# Acetylornithine

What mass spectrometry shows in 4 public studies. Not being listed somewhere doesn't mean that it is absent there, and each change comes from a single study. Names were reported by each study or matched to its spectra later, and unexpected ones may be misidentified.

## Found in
  cultured cells (Bacillus subtilis): 1 study
  blood plasma (Homo sapiens): 1 study
  cecum (Rattus norvegicus): 1 study
  blood serum (Rattus norvegicus): 1 study

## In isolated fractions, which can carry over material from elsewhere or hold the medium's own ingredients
  reactor water, culture medium (microbial community): 1 study

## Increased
  Bacillus subtilis CU1065 cells grown in LB | 0.15 mM MnCl2 vs untreated | 1.7x (n=3)
  Bacillus subtilis CU1065 cells grown in LB | 0.15 mM MnCl2 for 60 min vs untreated, yqgC sodA deletion | 6.8x (n=3)